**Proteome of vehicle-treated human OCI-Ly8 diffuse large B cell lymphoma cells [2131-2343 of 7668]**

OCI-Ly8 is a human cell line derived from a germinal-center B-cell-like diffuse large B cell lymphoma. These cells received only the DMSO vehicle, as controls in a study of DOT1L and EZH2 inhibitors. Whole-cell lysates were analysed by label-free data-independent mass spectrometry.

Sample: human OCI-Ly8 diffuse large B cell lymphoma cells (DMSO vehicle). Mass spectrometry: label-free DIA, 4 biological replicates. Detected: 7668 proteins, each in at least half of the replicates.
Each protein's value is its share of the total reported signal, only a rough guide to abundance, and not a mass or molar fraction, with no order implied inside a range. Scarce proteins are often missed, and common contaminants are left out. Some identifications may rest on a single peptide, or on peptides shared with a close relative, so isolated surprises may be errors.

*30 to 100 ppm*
Gene	Accession
AAMP	Q13685
AARSD1	Q9BTE6
ABHD11	Q8NFV4
ACOT2/ACOT1	P49753
ACSF3	Q4G176
ACSL1	P33121
ACYP1	P07311
ADD2	P35612
ADISSP	Q9GZN8
ADNP	Q9H2P0
AGPS	O00116
AHCYL2	Q96HN2
ANLN	Q9NQW6
AP2B1	P63010
APOD	P05090
ARHGEF6	Q15052
ARMC6	Q6NXE6
ATL2	Q8NHH9
ATP2B1/ATP2B4/ATP2B2	P20020
ATP6V1C1	P21283
BCR	P11274
BCS1L	Q9Y276
BID	P55957
BRCC3	P46736
BUD23	O43709
C1GALT1	Q9NS00
CAMSAP1	Q5T5Y3
CASP2	P42575
CBS	P35520
CCDC50	Q8IVM0
CDC73	Q6P1J9
CFAP298	P57076
CHMP4A	Q9BY43
CHRAC1	Q9NRG0
CLN6	Q9NWW5
CLPB	Q9H078
CNPY2	Q9Y2B0
COG6	Q9Y2V7
COLGALT1	Q8NBJ5
COX6B1	P14854
CUL5	Q93034
DAGLB	Q8NCG7
DCPS	Q96C86
DCUN1D1	Q96GG9
DDX50	Q9BQ39
DLG1	Q12959
DNAAF5	Q86Y56
DOK3	Q7L591
DSTN	P60981
DTX3L	Q8TDB6
DYNLT1	P63172
EHD3	Q9NZN3
EIF2AK2	P19525
ELP3	Q9H9T3
ERAP1	Q9NZ08
EXOSC4	Q9NPD3
FAM111B	Q6SJ93
FAM3C	Q92520
FCRLA	Q7L513
FLII	Q13045
FMC1	Q96HJ9
FNBP1	Q96RU3
FXN	Q16595
GAPVD1	Q14C86
GET3	O43681
GIMAP1	Q8WWP7
GNB2	P62879
GNL3L	Q9NVN8
GOLGB1/PALS2	Q14789
GPKOW	Q92917
HDHD3	Q9BSH5
HECTD3	Q5T447
HIP1R	O75146
HMG20A	Q9NP66
HSPB1	P04792
HVCN1	Q96D96
INPPL1	O15357
INTS3	Q68E01
IPO11	Q9UI26
IVD	P26440
JCHAIN	P01591
KDM1A	O60341
KDM2A	Q9Y2K7
KDM3B	Q7LBC6
KIF15	Q9NS87
KIF20B	Q96Q89
KIF2C	Q99661
KIN	O60870
KPNA1	P52294
KRR1	Q13601
KYAT3	Q6YP21
LARP4	Q71RC2
LARP7	Q4G0J3
LAS1L	Q9Y4W2
LYPLA2	O95372
MAP4K4/MINK1	O95819
MDC1	Q14676
MEF2D/MEF2C/MEF2A	Q14814
METTL1	Q9UBP6
METTL13	Q8N6R0
MFAP1	P55081
MLEC	Q14165
MORF4L1	Q9UBU8
MRPL16	Q9NX20
MRPL19	P49406
MRPL24	Q96A35
MRPL4	Q9BYD3
MRPL45	Q9BRJ2
MRPS27	Q92552
MTPAP	Q9NVV4
MTR	Q99707
NBN	O60934
NCLN	Q969V3
NDRG3	Q9UGV2
NDUFA9	Q16795
NDUFS2	O75306
NIPSNAP1	Q9BPW8
NKRF	O15226
NMD3	Q96D46
NOA1	Q8NC60
NOL10	Q9BSC4
NOMO3/NOMO2	P69849
NOPCHAP1	Q8N5I9
NRDC	O43847
NSD2	O96028
NSUN3	Q9H649
NUDT9	Q9BW91
NUFIP2	Q7Z417
NUP133	Q8WUM0
NUP160	Q12769
NUP214	P35658
OS9	Q13438
OSBPL3	Q9H4L5
OTULIN	Q96BN8
PAPSS1	O43252
PARP14	Q460N5
PCK2	Q16822
PDCD6	O75340
PEF1	Q9UBV8
PEPD	P12955
PHAX	Q9H814
PHIP	Q8WWQ0
PHYH	O14832
PLK1	P53350
POLD3	Q15054
POLR1F	Q3B726
PPIL3	Q9H2H8
PPM1A	P35813
PPM1F	P49593
PPP2R1B	P30154
PPP2R5D/PPP2R5C	Q14738
PREP	P48147
PRKCD	Q05655
PTER	Q96BW5
PTGES2	Q9H7Z7
PTP4A2/PTP4A1	Q12974
RAB8B	Q92930
RALB	P11234
RALGAPA2/RPL26/RPL26L1	Q2PPJ7
RBM12B	Q8IXT5
RBM15	Q96T37
RBM38/RBM24	Q9H0Z9
REPIN1	Q9BWE0
RFC5	P40937
ROCK2	O75116
RRAS2	P62070
RSF1	Q96T23
RTF2	Q9BY42
SART1	O43290
SDAD1	Q9NVU7
SDHB	P21912
SEC24C	P53992
SEC63	Q9UGP8
SERPINH1	P50454
SH2B1	Q9NRF2
SIGMAR1	Q99720
SLC35F6	Q8N357
SLC38A5	Q8WUX1
SMYD5	Q6GMV2
SNTB2	Q13425
SSR4	P51571
STT3B	Q8TCJ2
SURF4	O15260
SURF6	O75683
SYMPK	Q92797
TBL2	Q9Y4P3
TERF2	Q15554
TERF2IP	Q9NYB0
TGFBRAP1	Q8WUH2
THG1L	Q9NWX6
TK1	P04183
TMEM41B	Q5BJD5
TMOD3	Q9NYL9
TOLLIP	Q9H0E2
TRUB1	Q8WWH5
TTC9C	Q8N5M4
UBA3	Q8TBC4
UBE2J1	Q9Y385
UCK2	Q9BZX2
UFD1	Q92890
USP39	Q53GS9
VAMP7	P51809
VEZT	Q9HBM0
WDR4	P57081
WDR70	Q9NW82
XPO6	Q96QU8
XPOT	O43592
YARS2	Q9Y2Z4
ZC3H4	Q9UPT8
ZFYVE16	Q7Z3T8
ZNF326	Q5BKZ1
ZNF609	O15014
ZYX	Q15942